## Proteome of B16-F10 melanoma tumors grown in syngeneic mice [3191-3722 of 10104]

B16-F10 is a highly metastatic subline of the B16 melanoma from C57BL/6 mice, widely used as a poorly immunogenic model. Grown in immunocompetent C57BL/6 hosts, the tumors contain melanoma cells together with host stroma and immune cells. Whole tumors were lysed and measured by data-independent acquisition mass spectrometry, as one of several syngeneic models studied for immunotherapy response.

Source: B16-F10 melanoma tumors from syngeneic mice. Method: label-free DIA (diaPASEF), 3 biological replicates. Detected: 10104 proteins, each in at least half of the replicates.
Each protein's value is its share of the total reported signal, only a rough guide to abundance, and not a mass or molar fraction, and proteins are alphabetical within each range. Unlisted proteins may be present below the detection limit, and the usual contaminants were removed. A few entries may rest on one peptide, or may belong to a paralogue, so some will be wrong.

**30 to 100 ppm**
- Aatf Protein AATF
- Abhd13 Protein ABHD13
- Aco1 Cytoplasmic aconitate hydratase
- Adi1 Acireductone dioxygenase
- Akr1b8 Aldose reductase-related protein 2
- Akr1e2 1,5-anhydro-D-fructose reductase
- Aldh16a1 Aldehyde dehydrogenase family 16 member A1
- Aldh4a1 Delta-1-pyrroline-5-carboxylate dehydrogenase, mitochondrial
- Alg1 Chitobiosyldiphosphodolichol beta-mannosyltransferase
- Alg11 GDP-Man:Man(3)GlcNAc(2)-PP-Dol alpha-1,2-mannosyltransferase
- Alg14 UDP-N-acetylglucosamine transferase subunit ALG14
- Anapc4 Anaphase-promoting complex subunit 4
- Antkmt Adenine nucleotide translocase lysine N-methyltransferase
- Ap1s2 AP-1 complex subunit sigma-2
- Aplp2 Amyloid beta precursor like protein 2
- Apom Apolipoprotein M
- App Amyloid-beta precursor protein
- Asap2 Arf-GAP with SH3 domain, ANK repeat and PH domain-containing protein 2
- Atp6v0c V-type proton ATPase 16 kDa proteolipid subunit c
- Atp9b Probable phospholipid-transporting ATPase IIB
- Atpaf2 ATP synthase mitochondrial F1 complex assembly factor 2
- Babam1 BRISC and BRCA1-A complex member 1
- Bin1 Myc box-dependent-interacting protein 1
- Bola2 BolA-like protein 2
- Brs3 Bombesin receptor subtype-3
- Btrc F-box/WD repeat-containing protein 1A
- Cbfb Core-binding factor subunit beta
- Cbr1 Carbonyl reductase [NADPH] 1
- Ccdc86 Coiled-coil domain-containing protein 86
- Cd2bp2 CD2 antigen cytoplasmic tail-binding protein 2
- Cd38 ADP-ribosyl cyclase/cyclic ADP-ribose hydrolase 1
- Cd82 CD82 antigen
- Cdh13 Cadherin-13
- Cggbp1 CGG triplet repeat-binding protein 1
- Chaf1a Chromatin assembly factor 1 subunit A
- Chlsn Cholesin
- Ciao1 Probable cytosolic iron-sulfur protein assembly protein CIAO1
- Clcn3 H(+)/Cl(-) exchange transporter 3
- Cldnd1 Claudin domain-containing protein 1
- Clk4 Dual specificity protein kinase CLK4
- Cmtm3 CKLF-like MARVEL transmembrane domain-containing protein 3
- Cox15 Heme A synthase COX15
- Cryzl1 Quinone oxidoreductase-like protein 1
- Ctc1 CST complex subunit CTC1
- Ctps2 CTP synthase 2
- Cul4a Cullin-4A
- Cul7 Cullin-7
- Cyth1 Cytohesin-1
- Daglb Diacylglycerol lipase-beta
- Dcaf7 DDB1- and CUL4-associated factor 7
- Dcun1d4 DCN1-like protein 4
- Ddx20 Probable ATP-dependent RNA helicase DDX20
- Ddx51 ATP-dependent RNA helicase DDX51
- Dmxl2 DmX-like protein 2
- Dnajc15 DnaJ homolog subfamily C member 15
- Dnajc2 DnaJ homolog subfamily C member 2
- Dock10 Dedicator of cytokinesis protein 10
- Dolpp1 Dolichyldiphosphatase 1
- Dpysl3 Dihydropyrimidinase-related protein 3
- Drp2 Dystrophin-related protein 2
- Dync1li2 Cytoplasmic dynein 1 light intermediate chain 2
- Ehmt2 Histone-lysine N-methyltransferase EHMT2
- Eif1ax Eukaryotic translation initiation factor 1A, X-chromosomal
- Eif2b1 Translation initiation factor eIF2B subunit alpha
- Eif3j1 Eukaryotic translation initiation factor 3 subunit J-A
- Endog Endonuclease G, mitochondrial
- Entpd6 Ectonucleoside triphosphate diphosphohydrolase 6
- Epha3 Ephrin type-A receptor 3
- Exo1 Exonuclease 1
- Exosc8 Exosome complex component RRP43
- Fadd FAS-associated death domain protein
- Fam114a2 Protein FAM114A2
- Fam234a Protein FAM234A
- Fastkd2 FAST kinase domain-containing protein 2, mitochondrial
- Fbxo22 F-box only protein 22
- Fkbp15 FK506-binding protein 15
- Foxk1 Forkhead box protein K1
- Foxred1 FAD-dependent oxidoreductase domain-containing protein 1
- FRRS1 Ferric-chelate reductase 1
- Gabarapl2 Gamma-aminobutyric acid receptor-associated protein-like 2
- Gadd45gip1 Large ribosomal subunit protein mL64
- Galns N-acetylgalactosamine-6-sulfatase
- Gatad2a Transcriptional repressor p66 alpha
- Gatb Glutamyl-tRNA(Gln) amidotransferase subunit B, mitochondrial
- Ggh Gamma-glutamyl hydrolase
- Gmppa Mannose-1-phosphate guanylyltransferase regulatory subunit alpha
- Gnptab N-acetylglucosamine-1-phosphotransferase subunits alpha/beta
- Gpat4 Glycerol-3-phosphate acyltransferase 4
- Gramd1a Protein Aster-A
- Gtf2b Transcription initiation factor IIB
- Hdhd5 Haloacid dehalogenase-like hydrolase domain-containing 5
- Hells Lymphocyte-specific helicase
- Hpf1 Histone PARylation factor 1
- Ifitm2 Interferon-induced transmembrane protein 2
- Igsf3 Immunoglobulin superfamily member 3
- Ilkap Integrin-linked kinase-associated serine/threonine phosphatase 2C
- Ipo11 Importin-11
- Irf2bp2 Interferon regulatory factor 2-binding protein 2
- Isyna1 Inositol-3-phosphate synthase 1
- Itih1 Inter-alpha-trypsin inhibitor heavy chain H1
- Iws1 Protein IWS1 homolog
- Kank2 KN motif and ankyrin repeat domain-containing protein 2
- Kctd15 BTB/POZ domain-containing protein KCTD15
- Klhl9 Kelch-like protein 9
- Klkb1 Plasma kallikrein
- Klrg2 Killer cell lectin-like receptor subfamily G member 2
- Kntc1 Kinetochore-associated protein 1
- Lancl2 LanC-like protein 2
- Las1l Ribosomal biogenesis protein LAS1L
- Lig3 DNA ligase 3
- Lipa Lysosomal acid lipase/cholesteryl ester hydrolase
- Lrrc8a Volume-regulated anion channel subunit LRRC8A
- Lxn Latexin
- Lyrm4 LYR motif-containing protein 4
- Mapk14 Mitogen-activated protein kinase 14
- Mars2 Methionine--tRNA ligase, mitochondrial
- Mien1 Migration and invasion enhancer 1
- Mlkl Mixed lineage kinase domain-like protein
- Mre11 Double-strand break repair protein MRE11
- Mrpl32 Large ribosomal subunit protein bL32m
- Mrps33 Small ribosomal subunit protein mS33
- Mycbp2 E3 ubiquitin-protein ligase MYCBP2
- Myl11 Myosin regulatory light chain 11
- Myo1e Unconventional myosin-Ie
- Nagpa N-acetylglucosamine-1-phosphodiester alpha-N-acetylglucosaminidase
- Ndufv3 NADH dehydrogenase [ubiquinone] flavoprotein 3, mitochondrial
- Nf1 Neurofibromin
- Nhej1 Non-homologous end-joining factor 1
- Nisch Nischarin
- Nmt1 Glycylpeptide N-tetradecanoyltransferase 1
- Noa1 Nitric oxide-associated protein 1
- Nt5c2 Cytosolic purine 5'-nucleotidase
- Nt5dc3 5'-nucleotidase domain-containing protein 3
- Nubp2 Cytosolic Fe-S cluster assembly factor NUBP2
- Nudt19 Acyl-coenzyme A diphosphatase NUDT19
- Oga Protein O-GlcNAcase
- Ormdl3 ORM1-like protein 3
- P01634 Ig kappa chain V-V region MOPC 21
- P03987 Ig gamma-3 chain C region
- P06330 Ig heavy chain V region AC38 205.12
- P33monox Putative monooxygenase p33MONOX
- Patz1 POZ (BTB) and AT hook-containing zinc finger 1
- Pdzd8 PDZ domain-containing protein 8
- Pelo Protein pelota homolog
- Pepd Xaa-Pro dipeptidase
- Pex13 Peroxisomal membrane protein PEX13
- Phf14 PHD finger protein 14
- Pik3r4 Phosphoinositide 3-kinase regulatory subunit 4
- Pla2g4a Cytosolic phospholipase A2
- Plpp2 Phospholipid phosphatase 2
- Plxnd1 Plexin-D1
- Pnpla8 Calcium-independent phospholipase A2-gamma
- Pogz Pogo transposable element with ZNF domain
- Pold1 DNA polymerase delta catalytic subunit
- Polr2j DNA-directed RNA polymerase II subunit RPB11
- Ppan Suppressor of SWI4 1 homolog
- Ppm1b Protein phosphatase 1B
- Ppp4r3a Serine/threonine-protein phosphatase 4 regulatory subunit 3A
- Ppp6r3 Serine/threonine-protein phosphatase 6 regulatory subunit 3
- Ppwd1 Peptidylprolyl isomerase domain and WD repeat-containing protein 1
- Prpsap1 Phosphoribosyl pyrophosphate synthase-associated protein 1
- Prrc2c Protein PRRC2C
- Prune1 Exopolyphosphatase PRUNE1
- Psmb7 Proteasome subunit beta type-7
- Psmg2 Proteasome assembly chaperone 2
- Ptdss1 Phosphatidylserine synthase 1
- Ptgr3 Prostaglandin reductase-3
- Ptpn6 Tyrosine-protein phosphatase non-receptor type 6
- Rab31 Ras-related protein Rab-31
- Rabif Guanine nucleotide exchange factor MSS4
- Rabl3 Rab-like protein 3
- Rai14 Ankycorbin
- Rap1gds1 Rap1 GTPase-GDP dissociation stimulator 1
- Rbbp5 Retinoblastoma-binding protein 5
- Rbm12b2 RNA-binding protein 12B-B
- Rcor1 REST corepressor 1
- Rdh14 Retinol dehydrogenase 14
- Rhob Rho-related GTP-binding protein RhoB
- Rida 2-iminobutanoate/2-iminopropanoate deaminase
- Rnf2 E3 ubiquitin-protein ligase RING2
- Rpap3 RNA polymerase II-associated protein 3
- Rpp30 Ribonuclease P protein subunit p30
- Rsl24d1 Probable ribosome biogenesis protein RLP24
- RtcA RNA 3'-terminal phosphate cyclase
- Sap30bp SAP30-binding protein
- Saraf Store-operated calcium entry-associated regulatory factor
- Sbds Ribosome maturation protein SBDS
- Sec16a Protein transport protein Sec16A
- Selenok Selenoprotein K
- Sgce Epsilon-sarcoglycan
- Siae Sialate O-acetylesterase
- Slc12a2 Solute carrier family 12 member 2
- Slc14a1 Urea transporter 1
- Slc25a31 ADP/ATP translocase 4
- Slc25a35 Solute carrier family 25 member 35
- Slc25a36 Solute carrier family 25 member 36
- Slc2a3 Solute carrier family 2, facilitated glucose transporter member 3
- Slc37a2 Glucose-6-phosphate exchanger SLC37A2
- Slc39a1 Zinc transporter ZIP1
- Smarcd1 SWI/SNF-related matrix-associated actin-dependent regulator of chromatin subfamily D member 1
- Smg7 Nonsense-mediated mRNA decay factor SMG7
- Smim20 Small integral membrane protein 20
- Sntb1 Beta-1-syntrophin
- Snx13 Sorting nexin-13
- Snx9 Sorting nexin-9
- Sord Sorbitol dehydrogenase
- Spag9 C-Jun-amino-terminal kinase-interacting protein 4
- Sparcl1 SPARC-like protein 1
- Spryd4 SPRY domain-containing protein 4
- Ssna1 Microtubule nucleation factor SSNA1
- Stat5b Signal transducer and activator of transcription 5B
- Stim2 Stromal interaction molecule 2
- Sumf1 Formylglycine-generating enzyme
- Sumo1 Small ubiquitin-related modifier 1
- Sun2 SUN domain-containing protein 2
- Tbrg1 Transforming growth factor beta regulator 1
- Tgfbi Transforming growth factor-beta-induced protein ig-h3
- Tgfbr1 TGF-beta receptor type-1
- Thoc3 THO complex subunit 3
- Thumpd3 tRNA (guanine(6)-N(2))-methyltransferase THUMP3
- Timm21 Mitochondrial import inner membrane translocase subunit Tim21
- Tk1 Thymidine kinase, cytosolic
- Tm2d3 TM2 domain-containing protein 3
- Tmc6 Transmembrane channel-like protein 6
- Tmem176b Transmembrane protein 176B
- Tmem177 Transmembrane protein 177
- Tmub1 Transmembrane and ubiquitin-like domain-containing protein 1
- Tor1a Torsin-1A
- Tpcn1 Two pore calcium channel protein 1
- Trabd TraB domain-containing protein
- Trappc4 Trafficking protein particle complex subunit 4
- Trim32 E3 ubiquitin-protein ligase TRIM32
- Tspan6 Tetraspanin-6
- Tubb3 Tubulin beta-3 chain
- Tubb4a Tubulin beta-4A chain
- Tvp23b Golgi apparatus membrane protein TVP23 homolog B
- Txlna Alpha-taxilin
- Txn2 Thioredoxin, mitochondrial
- Uba3 NEDD8-activating enzyme E1 catalytic subunit
- Ube2z Ubiquitin-conjugating enzyme E2 Z
- Ubfd1 Ubiquitin domain-containing protein UBFD1
- Ublcp1 Ubiquitin-like domain-containing CTD phosphatase 1
- Ubqln4 Ubiquilin-4
- Ubtf Nucleolar transcription factor 1
- Uchl3 Ubiquitin carboxyl-terminal hydrolase isozyme L3
- Ugdh UDP-glucose 6-dehydrogenase
- Unc119b Protein unc-119 homolog B
- Utp14a U3 small nucleolar RNA-associated protein 14 homolog A
- Utp14b U3 small nucleolar RNA-associated protein 14 homolog B
- Vamp4 Vesicle-associated membrane protein 4
- Vasp Vasodilator-stimulated phosphoprotein
- Virma Protein virilizer homolog
- Vps4a Vacuolar protein sorting-associated protein 4A
- Wdr33 pre-mRNA 3' end processing protein WDR33
- Wdr45b WD repeat domain phosphoinositide-interacting protein 3
- Wiz Protein Wiz
- Wtap Pre-mRNA-splicing regulator WTAP
- Wwox WW domain-containing oxidoreductase
- Xrcc1 DNA repair protein XRCC1
- Yipf6 Protein YIPF6
- Yy1 Transcriptional repressor protein YY1
- Zbtb11 Zinc finger and BTB domain-containing protein 11
- Zc3h13 Zinc finger CCCH domain-containing protein 13
- Zyx Zyxin

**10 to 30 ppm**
- A1bg Alpha-1B-glycoprotein
- Aars2 Alanine--tRNA ligase, mitochondrial
- Abat 4-aminobutyrate aminotransferase, mitochondrial
- Abcg2 Broad substrate specificity ATP-binding cassette transporter ABCG2
- Add2 Beta-adducin
- Adgra3 Adhesion G protein-coupled receptor A3
- Ado 2-aminoethanethiol dioxygenase
- Afg2a ATPase family gene 2 protein homolog A
- Agrn Agrin
- Alkbh5 RNA demethylase ALKBH5
- Alox5ap Arachidonate 5-lipoxygenase-activating protein
- Ankrd17 Ankyrin repeat domain-containing protein 17
- Arhgef15 Rho guanine nucleotide exchange factor 15
- Arpc1a Actin-related protein 2/3 complex subunit 1A
- Arpin Arpin
- Atg9a Autophagy-related protein 9A
- Atp2c1 Calcium-transporting ATPase type 2C member 1
- Atp6ap2 Renin receptor
- Atrn Attractin
- Aurkb Aurora kinase B
- B4galt7 Beta-1,4-galactosyltransferase 7
- Bace2 Beta-secretase 2
- Baz2a Bromodomain adjacent to zinc finger domain protein 2A
- Bckdk Branched-chain alpha-ketoacid dehydrogenase kinase
- Bcl2 Apoptosis regulator Bcl-2
- Btf3 Transcription factor BTF3
- Cab39 Calcium-binding protein 39
- Calcoco1 Calcium-binding and coiled-coil domain-containing protein 1
- Capn1 Calpain-1 catalytic subunit
- Cbx5 Chromobox protein homolog 5
- Cc2d1b Coiled-coil and C2 domain-containing protein 1B
- Ccdc12 Coiled-coil domain-containing protein 12
- Ccdc134 Coiled-coil domain-containing protein 134
- Ccnk Cyclin-K
- Ccpg1 Cell cycle progression protein 1
- Cd93 Complement component C1q receptor
- Cdh4 Cadherin-4
- Cdk9 Cyclin-dependent kinase 9
- Celf2 CUGBP Elav-like family member 2
- Cenpe Centromere-associated protein E
- Cfdp1 Craniofacial development protein 1
- Chmp6 Charged multivesicular body protein 6
- Cirbp Cold-inducible RNA-binding protein
- Ckmt2 Creatine kinase S-type, mitochondrial
- Clasp2 CLIP-associating protein 2
- Clns1a Methylosome subunit pICln
- Commd10 COMM domain-containing protein 10
- Commd2 COMM domain-containing protein 2
- Coq5 2-methoxy-6-polyprenyl-1,4-benzoquinol methylase, mitochondrial
- Coq8b Atypical kinase COQ8B, mitochondrial
- Cox10 Protoheme IX farnesyltransferase, mitochondrial
- Cpe Carboxypeptidase E
- Csnk1g3 Casein kinase I isoform gamma-3
- Cst3 Cystatin-C
- Cstf1 Cleavage stimulation factor subunit 1
- Ctss Cathepsin S
- Cul4b Cullin-4B
- Cwc27 Spliceosome-associated protein CWC27 homolog
- Dag1 Dystroglycan 1
- Dclk1 Serine/threonine-protein kinase DCLK1
- Dctn4 Dynactin subunit 4
- Ddah1 N(G),N(G)-dimethylarginine dimethylaminohydrolase 1
- Ddi2 Protein DDI1 homolog 2
- Dhx29 ATP-dependent RNA helicase DHX29
- Dmac2 Distal membrane-arm assembly complex protein 2
- Dmac2l ATP synthase subunit s, mitochondrial
- Dmap1 DNA methyltransferase 1-associated protein 1
- Dnaaf10 Dynein axonemal assembly factor 10
- Dnmt3c DNA (cytosine-5)-methyltransferase 3C
- Dpf2 Zinc finger protein ubi-d4
- Dr1 Protein Dr1
- Eif4g3 Eukaryotic translation initiation factor 4 gamma 3
- Elp2 Elongator complex protein 2
- Enpep Glutamyl aminopeptidase
- Entpd7 Ectonucleoside triphosphate diphosphohydrolase 7
- Eny2 Transcription and mRNA export factor ENY2
- Ercc6l DNA excision repair protein ERCC-6-like
- Ets1 Protein C-ets-1
- Fahd1 Oxaloacetate tautomerase FAHD1, mitochondrial
- Fam91a1 Protein FAM91A1
- Fcf1 rRNA-processing protein FCF1 homolog
- Fdft1 Squalene synthase
- Fhl3 Four and a half LIM domains protein 3
- Fkbp7 Peptidyl-prolyl cis-trans isomerase FKBP7
- Flad1 FAD synthase
- Foxk2 Forkhead box protein K2
- Gatad2b Transcriptional repressor p66-beta
- Gdap2 Ganglioside-induced differentiation-associated protein 2
- Gga1 ADP-ribosylation factor-binding protein GGA1
- Gga2 ADP-ribosylation factor-binding protein GGA2
- Gigyf2 GRB10-interacting GYF protein 2
- Glipr2 Golgi-associated plant pathogenesis-related protein 1
- Glt8d1 Glycosyltransferase 8 domain-containing protein 1
- Gmpr2 GMP reductase 2
- Gne Bifunctional UDP-N-acetylglucosamine 2-epimerase/N-acetylmannosamine kinase
- Gnl2 Nucleolar GTP-binding protein 2
- Golph3l Golgi phosphoprotein 3-like
- Gp1ba Platelet glycoprotein Ib alpha chain
- Gpkow G-patch domain and KOW motifs-containing protein
- Gpr137b Integral membrane protein GPR137B
- Gpr89 Golgi pH regulator
- Gpt2 Alanine aminotransferase 2
- Gtf2a1 Transcription initiation factor IIA subunit 1
- Guk1 Guanylate kinase
- H2-Ab1 H-2 class II histocompatibility antigen, A beta chain
- Hapln1 Hyaluronan and proteoglycan link protein 1
- Hbs1l HBS1-like protein
- Hcfc2 Host cell factor 2
- Heatr3 HEAT repeat-containing protein 3
- Hint2 Adenosine 5'-monophosphoramidase HINT2
- Hsbp1 Heat shock factor-binding protein 1
- Ifi35 Interferon-induced 35 kDa protein homolog
- Iigp1 Interferon-inducible GTPase 1
- Ints10 Integrator complex subunit 10
- Ints2 Integrator complex subunit 2
- Ints4 Integrator complex subunit 4
- Ints6 Integrator complex subunit 6
- Irf2bpl Probable E3 ubiquitin-protein ligase IRF2BPL
- Irf3 Interferon regulatory factor 3
- Isca2 Iron-sulfur cluster assembly 2 homolog, mitochondrial
- Itch E3 ubiquitin-protein ligase Itchy
- Itga7 Integrin alpha-7
- Itgam Integrin alpha-M
- Jam3 Junctional adhesion molecule C
- Jmjd6 Bifunctional arginine demethylase and lysyl-hydroxylase JMJD6
- Lactb2 Endoribonuclease LACTB2
- Lamb3 Laminin subunit beta-3
- Limd1 LIM domain-containing protein 1
- Lims1 LIM and senescent cell antigen-like-containing domain protein 1
- Lrch1 Leucine-rich repeat and calponin homology domain-containing protein 1
- Lrch4 Leucine-rich repeat and calponin homology domain-containing protein 4
- Lsp1 Lymphocyte-specific protein 1
- Ltn1 E3 ubiquitin-protein ligase listerin
- Mad1l1 Mitotic spindle assembly checkpoint protein MAD1
- Mbd3 Methyl-CpG-binding domain protein 3
- Mcts1 Malignant T-cell-amplified sequence 1
- Mcu Calcium uniporter protein, mitochondrial
- Med12l Mediator of RNA polymerase II transcription subunit 12-like protein
- Med21 Mediator of RNA polymerase II transcription subunit 21
- Mios GATOR2 complex protein MIOS
- Mipep Mitochondrial intermediate peptidase
- Mlycd Malonyl-CoA decarboxylase, mitochondrial
- Mrps10 Small ribosomal subunit protein uS10m
- Mrps14 Small ribosomal subunit protein uS14m
- Mtg1 Mitochondrial ribosome-associated GTPase 1
- Mtif2 Translation initiation factor IF-2, mitochondrial
- Mycbp c-Myc-binding protein
- Ncam1 Neural cell adhesion molecule 1
- Nck1 SH2/SH3 adapter protein Nck1
- Nelfb Negative elongation factor B
- Ngp Neutrophilic granule protein
- Niban2 Protein Niban 2
- Nob1 RNA-binding protein NOB1
- Nrf1 Nuclear respiratory factor 1
- Nt5c3b 7-methylguanosine phosphate-specific 5'-nucleotidase
- Nudcd3 NudC domain-containing protein 3
- Nudt3 Diphosphoinositol polyphosphate phosphohydrolase 1
- Nxt2 NTF2-related export protein 2
- Opa3 Optic atrophy 3 protein homolog
- Osbp Oxysterol-binding protein 1
- Osbpl11 Oxysterol-binding protein-related protein 11
- Papola Poly(A) polymerase alpha
- Pbxip1 Pre-B-cell leukemia transcription factor-interacting protein 1
- Pex16 Peroxisomal membrane protein PEX16
- Pex6 Peroxisomal ATPase PEX6
- Pf4 Platelet factor 4
- Pgm2 Phosphopentomutase
- Pin4 Peptidyl-prolyl cis-trans isomerase NIMA-interacting 4
- Pip4k2c Phosphatidylinositol 5-phosphate 4-kinase type-2 gamma
- Pip5k1a Phosphatidylinositol 4-phosphate 5-kinase type-1 alpha
- Plk1 Serine/threonine-protein kinase PLK1
- Pls3 Plastin-3
- Plscr3 Phospholipid scramblase 3
- Pnkp Bifunctional polynucleotide phosphatase/kinase
- Poglut3 Protein O-glucosyltransferase 3
- Pola1 DNA polymerase alpha catalytic subunit
- Polr2g DNA-directed RNA polymerase II subunit RPB7
- Ppil4 Peptidyl-prolyl cis-trans isomerase-like 4
- Ppp1r12a Protein phosphatase 1 regulatory subunit 12A
- Ppp1r21 Protein phosphatase 1 regulatory subunit 21
- Ppp2r5c Serine/threonine-protein phosphatase 2A 56 kDa regulatory subunit gamma isoform
- Prmt3 Protein arginine N-methyltransferase 3
- Psmg1 Proteasome assembly chaperone 1
- Ptk2 Focal adhesion kinase 1
- Ptpmt1 Phosphatidylglycerophosphatase and protein-tyrosine phosphatase 1
- Ptpn2 Tyrosine-protein phosphatase non-receptor type 2
- Ptprj Receptor-type tyrosine-protein phosphatase eta
- Pura Transcriptional activator protein Pur-alpha
- Pwwp2b PWWP domain-containing protein 2B
- Pycard Apoptosis-associated speck-like protein containing a CARD
- Ralgapa1 Ral GTPase-activating protein subunit alpha-1
- Rap2c Ras-related protein Rap-2c
- Rbm34 RNA-binding protein 34
- Rbm7 RNA-binding protein 7
- Rbmx RNA-binding motif protein, X chromosome
- Rbsn Rabenosyn-5
- Rcn3 Reticulocalbin-3
- Rexo4 RNA exonuclease 4
- Robo1 Roundabout homolog 1
- Rpl22l1 Ribosomal protein eL22-like 1
- Rpl39 Large ribosomal subunit protein eL39
- Rpp40 Ribonuclease P protein subunit p40
- Rrp15 RRP15-like protein
- Sars2 Serine--tRNA ligase, mitochondrial
- Scfd2 Sec1 family domain-containing protein 2
- Sfxn5 Sideroflexin-5
- Sh3pxd2b SH3 and PX domain-containing protein 2B
- Shmt1 Serine hydroxymethyltransferase, cytosolic
- Siglec1 Sialoadhesin
- Sirt2 NAD-dependent protein deacetylase sirtuin-2
- Slc15a4 Solute carrier family 15 member 4
- Slc30a6 Zinc transporter 6
- Slc35a1 CMP-sialic acid transporter
- Slc35a2 UDP-galactose translocator
- Slc43a2 Large neutral amino acids transporter small subunit 4
- Slc6a17 Sodium-dependent neutral amino acid transporter SLC6A17
- Slmap Sarcolemmal membrane-associated protein
- Smarcd2 SWI/SNF-related matrix-associated actin-dependent regulator of chromatin subfamily D member 2
- Spats2 Spermatogenesis-associated serine-rich protein 2
- Spout1 28S rRNA (uridine-N(3))-methyltransferase
- Sppl2a Signal peptide peptidase-like 2A
- Stam2 Signal transducing adapter molecule 2
- Stard3nl STARD3 N-terminal-like protein
- Stat6 Signal transducer and transcription activator 6
- Steap4 Metalloreductase STEAP4
- Stk4 Serine/threonine-protein kinase 4
- Sugp1 SURP and G-patch domain-containing protein 1
- Supt4h1a/Supt4h1b Transcription elongation factor SPT4-A
- Tap1 Antigen peptide transporter 1
- Tax1bp3 Tax1-binding protein 3
- Tcn2 Transcobalamin-2
- Tfam Transcription factor A, mitochondrial
- Tia1 Cytotoxic granule associated RNA binding protein TIA1
- Tiprl TIP41-like protein
- Tmem120a Transmembrane protein 120A
- Tmem131l Transmembrane protein 131-like
- Tmem19 Transmembrane protein 19
- Tmem63a Mechanosensitive cation channel TMEM63A
- Tmem65 Transmembrane protein 65
- Tradd Tumor necrosis factor receptor type 1-associated DEATH domain protein
- Trappc1 Trafficking protein particle complex subunit 1
- Trappc5 Trafficking protein particle complex subunit 5
- Treml1 Trem-like transcript 1 protein
- Triobp TRIO and F-actin-binding protein
- Trmt11 tRNA (guanine(10)-N(2))-methyltransferase TRMT11
- Tsr1 Pre-rRNA-processing protein TSR1 homolog
- Tulp3 Tubby-related protein 3
- Txndc15 Thioredoxin domain-containing protein 15
- Txndc9 Thioredoxin domain-containing protein 9
- Ube2j1 Ubiquitin-conjugating enzyme E2 J1
- Ube2o (E3-independent) E2 ubiquitin-conjugating enzyme UBE2O
- Uckl1 Uridine-cytidine kinase-like 1
- Ugt1a7 UDP-glucuronosyltransferase 1A7
- Urb1 Nucleolar pre-ribosomal-associated protein 1
- Usp10 Ubiquitin carboxyl-terminal hydrolase 10
- Usp24 Ubiquitin carboxyl-terminal hydrolase 24
- Vps13a Intermembrane lipid transfer protein VPS13A
- Vps13c Intermembrane lipid transfer protein VPS13C
- Vps18 Vacuolar protein sorting-associated protein 18 homolog
- Vwa1 von Willebrand factor A domain-containing protein 1
- Wnk1 Serine/threonine-protein kinase WNK1
- Xpo4 Exportin-4
- Zdhhc21 Palmitoyltransferase ZDHHC21
- Znf518b Zinc finger protein 518B
- Znfx1 NFX1-type zinc finger-containing protein 1
- Znrf3 E3 ubiquitin-protein ligase ZNRF3
- Zpr1 Zinc finger protein ZPR1
- Zxdc Zinc finger protein ZXDC